**Homo sapiens ANKRD46 Ankyrin repeat domain-containing protein 46**

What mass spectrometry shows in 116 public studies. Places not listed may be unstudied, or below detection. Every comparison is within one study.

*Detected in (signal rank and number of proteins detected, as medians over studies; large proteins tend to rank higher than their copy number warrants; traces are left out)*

  CHLA-266 cells	#780 of 2700 (1 study)
  IMR-90 cells	#1600 of 7500 (1 study)
  OV231 cells	#2400 of 7200 (1 study)
  iPSC-derived dopaminergic neurons	#3000 of 8800 (1 study)
  telencephalic organoids	#2700 of 5900 (1 study)
  iPSC-derived midbrain progenitor cells	#2900 of 6700 (1 study)
  neural stem cells	#3700 of 8400 (2 studies, 2300 to 5100)
  A549-ACE2 cells	#3000 of 5700 (1 study)
  Huh7 cells (Homo sapiens with Severe acute respiratory syndrome coronavirus 2)	#3600 of 7600 (1 study)
  OVCAR-3 cells	#3500 of 7300 (1 study)
  Flp-In T-REx 293 cells	#3900 of 8300 (1 study)
  HEK293 Flp-In cells	#4000 of 8400 (1 study)
  Huh7 cells	#4000 of 8200 (5 studies, 3400 to 4400)
  PEO1 cells	#3500 of 6300 (1 study)
  AML cells	#3400 of 5700 (1 study)
  hippocampus	#3300 of 5300 (1 study)
  293T cells	#4000 of 7600 (1 study)
  induced hepatocytes	#3500 of 5900 (1 study)
  A549-ACE2 cells (Homo sapiens with Severe acute respiratory syndrome coronavirus 2)	#3500 of 5700 (1 study)
  Huh7 cells (Homo sapiens with SARS coronavirus)	#3700 of 6500 (1 study)
  A673 cells	#3700 of 6300 (1 study)
  mammary xenograft tumor (Homo sapiens with Mus musculus)	#4200 of 8100 (1 study)
  iPSC-derived cardiomyocytes	#4900 of 11000 (1 study)
  CA1 region of hippocampus	#3400 of 5300 (1 study)
  A549-ACE2 cells (Homo sapiens with Severe acute respiratory syndrome-related coronavirus)	#3500 of 5700 (1 study)
  induced neurons	#4300 of 8700 (2 studies, 3900 to 4800)
  293T cells (Homo sapiens with Severe acute respiratory syndrome coronavirus 2)	#4100 of 7600 (1 study)
  OV81.2 cells	#4000 of 7200 (1 study)
  T-REx-293 cells	#4600 of 8900 (1 study)
  NCI-H929 cells	#4500 of 8500 (1 study)
  cortical organoids	#3400 of 4900 (1 study)
  HAP1 cells	#4100 of 7100 (3 studies, 3100 to 4600)
  JJN-3 cells	#4500 of 8400 (1 study)
  2-cell embryo	#3900 of 6100 (1 study)
  embryonic stem cells	#4700 of 8400 (2 studies, 3800 to 5600)
  induced pluripotent stem cells	#4600 of 7900 (7 studies, 3100 to 6400)
  iPSC-derived neuronal cells	#4600 of 7600 (1 study)
  D283 Med cells	#5200 of 9600 (1 study)
  HEK293 cells	#4700 of 7700 (13 studies, middle half 4400 to 5200)
  cerebral organoids	#4700 of 7700 (2 studies, 4400 to 4900)
  Huh7 cells (Homo sapiens with MERS coronavirus)	#4400 of 6900 (1 study)
  HepG2 cells	#4900 of 8200 (9 studies, middle half 4200 to 5400)
  COR-L24 cells	#5000 of 8500 (1 study)
  prefrontal cortex	#5000 of 8500 (1 study)
  hESC-derived organoids	#4600 of 7200 (1 study)
  SK-N-BE(2) cells	#4700 of 7600 (1 study)
  U937 cells	#4600 of 7300 (1 study)
  KYSE-270 cells	#5000 of 8300 (1 study)
  SU.86.86 cells	#4900 of 7900 (1 study)
  iPSC-derived neurons	#4800 of 7400 (2 studies, 4100 to 5400)
  microglia	#4700 of 7200 (1 study)
  fibroblasts	#5000 of 7600 (1 study)
  MDA-MB-468 cells	#6000 of 11000 (1 study)
  HEK293T cells	#5300 of 8500 (7 studies, 4500 to 6600)
  TT cells	#5200 of 8100 (1 study)
  HFFF-TERT fibroblasts (Homo sapiens with Human betaherpesvirus 5)	#5200 of 7800 (1 study)
  1321N1 cells	#6200 of 11000 (1 study)
  lentoid bodies	#5600 of 8700 (1 study)
  MCF-7 cells	#5400 of 7800 (1 study)
  PC-3 cells	#6000 of 9000 (1 study)
  prostate cancer cells	#6300 of 9600 (1 study)
  HCT116 cells	#6300 of 9300 (2 studies, 5400 to 7200)
  embryoid bodies	#6600 of 9500 (1 study)
  SK-MEL-28 cells	#7500 of 11000 (1 study)

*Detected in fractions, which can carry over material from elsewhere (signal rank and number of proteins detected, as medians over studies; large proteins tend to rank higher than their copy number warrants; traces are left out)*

  IMR-90 cells, insoluble fraction	#1100 of 7300 (1 study)
  SK-N-BE(2)-C cells, plasma membrane	#960 of 4900 (1 study)
  HEK293T cells, lysosomes	#730 of 2600 (1 study)
  NB-EBC1 cells, plasma membrane	#1100 of 5000 (1 study)
  Kelly cells, plasma membrane	#940 of 3400 (1 study)
  HEK293 cells, mitochondria	#1400 of 7000 (2 studies, 960 to 1900)
  angular gyrus, sarkosyl-insoluble fraction	#1500 of 7500 (1 study)
  NGP cells, plasma membrane	#1600 of 5500 (1 study)
  IMR-90 cells, soluble fraction	#2100 of 7100 (1 study)

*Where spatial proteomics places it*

  endoplasmic reticulum	HEK293 cells, THP-1 cells, iNeurons
  endoplasmic reticulum, including peroxisome	HCC827 cells

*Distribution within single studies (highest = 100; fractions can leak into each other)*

  bone cancer cell lines 100, soft tissue cancer cell lines 86, prostate cancer cell lines 79, endometrium cancer cell lines 75, down to thyroid cancer cells 23
  HCC1569 cells 100, HCC1954 cells 79, BT-549 cells 79, LCC2 cells 78, down to MCF7 cells 50
  CAL-51 cells 100, HCC1419 cells 94, T47D cells 54, MCF7 cells 45, down to BT-20 cells 33
  Huh7 cells 100, SNU-182 cells 67, HuH-6 cells 60, HepG2 cells 60, down to HLE cells 13
  Huh7 cells 100, PH5CM-LTb1 cells 93, PH5CH-LTm cells 78, SNU-182 cells 67, down to HLE cells 13
  fractions of HEK293T cells: REEP5-positive ER membrane vesicles 100, microsomes 16, whole 10

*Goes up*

  bleomycin (60 ug/mL, 72 h) vs DMSO control — human A549 lung adenocarcinoma cells — 1.6× (n=5)
  TGS1 knockdown vs control shRNA — human acute myeloid leukaemia cells — 1.5× (n=3)
  cortical organoids (IDMA medium) vs undifferentiated iPSCs — 10-week cortical organoids differentiated from human induced pluripotent stem cells vs human induced pluripotent stem cells (UCLiOO017-A-1 line) — quantified only in IDMA organoid (n=3)
  cortical organoids (BrainPhys medium) vs undifferentiated iPSCs — 10-week cortical organoids differentiated from human induced pluripotent stem cells vs human induced pluripotent stem cells (UCLiOO017-A-1 line) — quantified only in BrainPhys organoid (n=3)
  5 µM FRB56 vs untreated — patient-derived GNS166 glioma stem cells cultured as adherent neural stem cell cultures — 1.6× (n=4)
  chronic heat stress 39 °C for 4 days vs 37 °C, wild type — human HEK293T cells — 1.9× (n=3)
  MG132 vs DMSO in complete medium — human HEK293T cells — 3.2× (n=4)
  MG132 vs DMSO in cysteine-free medium — human HEK293T cells — quantified only in MG132 cys-free (n=4)
  LYSET knockout vs wild type — lysosomes purified from human HEK293T cells — 5.6× (n=3)
  MARCHF6 knockout vs non-targeting control — human HEK293T cells — 2.4× (n=3)
  day 2 vs day 0 of neuronal differentiation — H9 human embryonic stem cells differentiating into induced neurons by NGN2 induction — 1.3× (n=2)
  ATG12 knockout vs wild type — day-12 induced neurons derived from human H9 embryonic stem cells — 4.6× (n=3)
  day 7 of neuronal induction vs undifferentiated iPSCs — human iPSC-derived cells carrying doxycycline-inducible NGN2, cultured feeder-free — 1.5× (n=3)
  day 14 of neuronal induction vs undifferentiated iPSCs — human iPSC-derived cells carrying doxycycline-inducible NGN2, cultured feeder-free — 1.6× (n=3)
  iPSC 201B7 vs parental dermal fibroblasts — human induced pluripotent stem cells 201B7 vs human dermal fibroblasts HDF1388 in culture — quantified only in iPSC (n=3)
  day 10 of neuronal differentiation vs undifferentiated iPSCs — human KOLF2.1J iPSCs differentiated into neurons in culture — 2.3× (n=5)
  day 14 of neuronal differentiation vs undifferentiated iPSCs — human KOLF2.1J iPSCs differentiated into neurons in culture — 2.2× (n=5)
  day 21 of neuronal differentiation vs undifferentiated iPSCs — human KOLF2.1J iPSCs differentiated into neurons in culture — 2× (n=5)
  day 28 of neuronal differentiation vs undifferentiated iPSCs — human KOLF2.1J iPSCs differentiated into neurons in culture — 2.1× (n=5)
  day 4 of differentiation vs day 0 iPSCs — human Ff-I01 iPSCs differentiated into hepatocyte-like cells in 2D culture — 1.7× (n=2)
  day 7 of differentiation vs day 0 iPSCs — human Ff-I01 iPSCs differentiated into hepatocyte-like cells in 2D culture — 2.5× (n=3)
  day 9 of differentiation vs day 0 iPSCs — human Ff-I01 iPSCs differentiated into hepatocyte-like cells in 2D culture — 2× (n=3)
  day 11 of differentiation vs day 0 iPSCs — human Ff-I01 iPSCs differentiated into hepatocyte-like cells in 2D culture — 2.8× (n=3); this study has 3 more such comparisons
  ATP6V1E1 knockdown vs non-targeting control — lysosomes isolated by Lyso-IP from human K562 CRISPRi cells (total lysosomal extract) — 2.5× (n=3)
  palbociclib (7 days) vs DMSO, in serum-containing medium — human MDA-MB-231 breast cancer cells — 1.4× (n=2)
  palbociclib (7 days) vs DMSO, serum-free medium for the last 24 h — human MDA-MB-231 breast cancer cells — 1.5× (n=3)
  DOT1L inhibitor plus EZH2 inhibitor vs DMSO — human OCI-Ly18 diffuse large B cell lymphoma cells — quantified only in Combination (n=4)
  doxycycline-induced CDS2 knockout vs DMSO vehicle — human OMM2.5 uveal melanoma cells expressing Cas9 with a doxycycline-inducible CDS2 sgRNA — 1.5× (n=3)
  RMC-7977 (168 h) vs DMSO — human PANC-1 pancreatic cancer cells — 1.5× (n=3)
  JNJ-64619178 plus indisulam (96 h) vs DMSO — human PSN1 pancreatic cancer cells — 2.7× (n=8)
  rosiglitazone vs DMSO (8 days) — in vitro differentiated human SGBS adipocytes — 2.5× (n=3)
  10 µM TBBPA vs DMSO (8 days) — in vitro differentiated human SGBS adipocytes — 3× (n=4)
  10 µM TBBPS vs DMSO (8 days) — in vitro differentiated human SGBS adipocytes — 2.8× (n=4)
  10 µM TCBPA vs DMSO (8 days) — in vitro differentiated human SGBS adipocytes — 2× (n=4)
  10 µM TCBPS vs DMSO (8 days) — in vitro differentiated human SGBS adipocytes — 1.8× (n=4)
  differentiated vs undifferentiated, wild type — human SH-SY5Y neuroblastoma cells — quantified only in Diff WT (n=3)

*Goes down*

  CB039 (24 h) vs DMSO — human HCT-116 colon cancer cells — 1.7× (n=4)
  BI03058451 (1 µM, 24 h) vs DMSO — human HEK293 cells — 1.5× (n=3)
  cycloheximide (100 µg/ml, 24 h) vs DMSO — human HEK293 cells — 1.5× (n=3)
  CC-885 (1 µM, 24 h) vs DMSO — human HEK293 cells — 1.5× (n=3)
  COX6B1 knockout vs wild type — human HEK293 cells — 2.2× (n=3)
  ATP5F1B knockout vs wild type — human HEK293 cells — 1.5× (n=3)
  hypoxia (1% O2, 1 week) vs normoxia (21% O2) — human HEK293 wild-type cells — 2.1× (n=3)
  HSV-1 (MOI 0.1, 5 days) vs mock infection — human iPSC-derived (KOLF2.1J) neurons differentiated for 21 days — quantified only in mock 5 d (n=3)
  IFN-γ (24 h) vs no IFN-γ, both with PTP4A1 siRNA — human NCI-H1944 lung adenocarcinoma cells — 1.7× (n=3)
  IFN-γ (48 h) vs no IFN-γ, both with PTP4A1 siRNA — human NCI-H1944 lung adenocarcinoma cells — 1.3× (n=3)
  MVA infection (12 h) vs mock-infected (12 h) — PMA-differentiated human THP-1 macrophages — 1.5× (n=2)
  MVA infection with cytosine arabinoside (12 h) vs mock-infected (12 h) — PMA-differentiated human THP-1 macrophages — 1.6× (n=2)
  heat-inactivated MVA (12 h) vs mock-infected (12 h) — PMA-differentiated human THP-1 macrophages — 1.4× (n=2)

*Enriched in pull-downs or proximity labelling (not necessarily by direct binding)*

  TXNDC15-GFP pull-down vs control IP — GFP pull-downs from human cultured epithelial cells — quantified only in TXNDC15-GFP IP (n=2)
  LYN-miniTurbo pull-down vs GFP-miniTurbo, both DMSO — streptavidin pull-downs of miniTurbo proximity labelling in human Flp-In T-REx 293 cells — 4× (n=3)
  ER-tag anti-HA IP vs control-tag IP — human HEK293T cells expressing EMC3-mScarlet epitope-tag constructs — quantified only in ER IP (n=3)

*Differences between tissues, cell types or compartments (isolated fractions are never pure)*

  nucleus vs cytosol — human neural stem cells — 1.8× higher (n=4)